Bos taurus LAP3 – Cytosol aminopeptidase

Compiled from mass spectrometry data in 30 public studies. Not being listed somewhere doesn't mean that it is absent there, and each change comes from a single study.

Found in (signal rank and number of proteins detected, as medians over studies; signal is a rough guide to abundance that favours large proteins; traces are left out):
- kidney | #59 of 5200 (1 study)
- arcuate nucleus | #170 of 4300 (1 study)
- peripheral blood lymphocytes | #150 of 1900 (1 study)
- testis | #260 of 4400 (1 study)
- rumen epithelium | #230 of 3000 (1 study)
- liver | #120 of 720 (1 study)
- rumen wall | #110 of 560 (1 study)
- submandibular gland | #280 of 3100 (1 study)
- sperm | #210 of 1700 (3 studies, 200 to 230)
- cerebral cortex | #220 of 1200 (1 study)
- MDBK cells (Bos taurus with Caprine alphaherpesvirus 1) | #360 of 3100 (1 study)
- MDBK cells | #400 of 3100 (1 study)
- skeletal muscle | #230 of 940 (1 study)
- blastocyst | #400 of 2200 (2 studies, 250 to 560)
- endometrial epithelial cells | #400 of 1700 (1 study)
- granulosa cells | #690 of 4100 (1 study)
- corpus luteum | #470 of 1700 (1 study)
- longissimus thoracis muscle | #290 of 600 (1 study)
- myoblasts | #880 of 4800 (1 study)
- milk somatic cells | #600 of 1500 (1 study)
- cumulus cells | #770 of 2100 (1 study)
- anterior pituitary | #1100 of 3800 (1 study)

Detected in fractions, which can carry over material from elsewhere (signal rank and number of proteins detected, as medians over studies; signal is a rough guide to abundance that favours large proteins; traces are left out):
- lens cortex, insoluble fraction | #30 of 1200 (1 study)
- lens cortex, soluble fraction | #30 of 710 (1 study)
- heart, mitochondria | #350 of 3500 (1 study)
- fetal bovine serum, small extracellular vesicles | #170 of 800 (1 study)
- liver, membranes | #200 of 1000 (1 study)
- infant formula, extracellular vesicles | #140 of 480 (1 study)
- seminal plasma, extracellular vesicles | #370 of 1800 (1 study)
- rod outer segments, membranes | #860 of 2900 (1 study)

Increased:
- corpus luteum of German Fleckvieh dairy cows | estrous cycle day 8-12 vs day 5-7 | 3.5× (n=8)
- pools of 4 in vivo-developed embryos from Holstein donor cows | blastocyst vs 8-12 cell stage | 21× (n=4)

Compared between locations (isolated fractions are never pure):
- soluble fraction of lens cortex fiber cells from bovine lenses | outer cortex region 1 vs outer cortex region 2 | 1.6× higher (n=4)
- insoluble fraction of lens cortex fiber cells from bovine lenses | outer cortex region 2 vs inner cortex | 1.9× lower (n=4)